Title: Saccharomyces cerevisiae SWI/SNF complex subunit SWI3 (SWI3) [P32591]

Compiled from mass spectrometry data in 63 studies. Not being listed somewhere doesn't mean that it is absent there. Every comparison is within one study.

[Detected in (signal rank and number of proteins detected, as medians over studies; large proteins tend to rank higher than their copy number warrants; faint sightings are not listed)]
* cultured cells [rank 1500 of 3500 (54 studies, middle half 1200 to 1800)]
* colonies [rank 1300 of 2500 (1 study)]
* meiotic cells [rank 1500 of 2600 (1 study)]

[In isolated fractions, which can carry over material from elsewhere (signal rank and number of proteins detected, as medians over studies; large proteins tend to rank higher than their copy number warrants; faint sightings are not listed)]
* cultured cells, chromatin [rank 640 of 4300 (2 studies, 260 to 1000)]
* cultured cells, nucleus [rank 600 of 3400 (1 study)]
* cultured cells, soluble fraction [rank 620 of 2700 (1 study)]
* cultured cells, crude membranes [rank 770 of 3500 (1 study)]

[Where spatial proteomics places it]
* nucleus [yeast cells]

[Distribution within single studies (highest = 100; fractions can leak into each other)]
* fractions of cultured cells: 24,000 g pellet 100, 78,000 g pellet 90, 1,000 g pellet 80, 12,000 g pellet 72, down to cytosol 32

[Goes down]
* soluble fraction of Saccharomyces cerevisiae cultures | 46 °C for 30 min vs 25 °C | quantified only in 25 °C (n=3)
* Saccharomyces cerevisiae cells | 42 °C for 60 min vs 25 °C, wild type | 2.9× (n=3)

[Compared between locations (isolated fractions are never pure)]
* high-speed sedimentation fractions of cross-linked lysate of Saccharomyces cerevisiae cells expressing Myc-tagged Tpk3 | pellet vs supernatant fraction, unstressed | 2.1× higher (n=3)
* Saccharomyces cerevisiae cells expressing Elo3 bait grown in SCD complete medium | Elo3-isolated ER membranes vs whole cell lysate | 1.5× higher (n=3)
* Saccharomyces cerevisiae cells expressing Rtn1 bait grown in SCD complete medium | Rtn1-isolated ER membranes vs whole cell lysate | 1.5× higher (n=3)

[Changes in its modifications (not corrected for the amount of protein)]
* S149 phosphorylation (P32591): Saccharomyces cerevisiae wild-type cells grown in synthetic dextrose complete medium | nitrogen starvation vs exponential growth, wild type | 1.9× lower (n=6)
* S210 phosphorylation (P32591): Saccharomyces cerevisiae BY4741 cells | starvation vs exponential growth | 2.1× lower (n=2)
* S231 phosphorylation (P32591): Saccharomyces cerevisiae cells grown in synthetic dextrose complete medium | rim15 deletion vs wild type, both treated with rapamycin for 1 h | 1.9× higher (n=3)
* S256 phosphorylation (P32591): Saccharomyces cerevisiae cells grown in SD medium | 8 days of starvation vs exponential growth, both untreated | quantified only in day 8 untreated (n=3)
* S88 phosphorylation (P32591): meiotic prophase-arrested ndt80 pph3 deletion Saccharomyces cerevisiae diploid cells | SPO11 (DNA breaks) vs spo11-Y135F catalytic mutant (no breaks) | 7.8× higher (n=3)
* T176 phosphorylation (P32591): Saccharomyces cerevisiae wild-type cells grown in synthetic dextrose complete medium | nitrogen starvation vs exponential growth, wild type | 2.2× lower (n=6)
* T91 phosphorylation (P32591): Saccharomyces cerevisiae cells grown in SD medium | 8 days of starvation vs exponential growth, both untreated | quantified only in day 8 untreated (n=3)
* T91 phosphorylation (P32591): Saccharomyces cerevisiae BY4741 cells | starvation vs exponential growth | 8.7× higher (n=2)